Pseudomonas aeruginosa Possible nuclease or phosphatase (PA14_12670)

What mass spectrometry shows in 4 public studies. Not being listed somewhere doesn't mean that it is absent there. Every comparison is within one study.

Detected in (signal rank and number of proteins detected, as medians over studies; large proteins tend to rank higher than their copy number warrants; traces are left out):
cultured cells — no. 1400 of 2700 (3 studies, 1200 to 1600)

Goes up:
Pseudomonas aeruginosa PA14 liquid cultures; 10 h vs 1 h of growth: 1.5x (n=4)

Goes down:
Pseudomonas aeruginosa UCBPP-PA14 cells in MOPS minimal medium; nutrient-replete growth vs 48 h nitrogen starvation: 3.2x (n=4)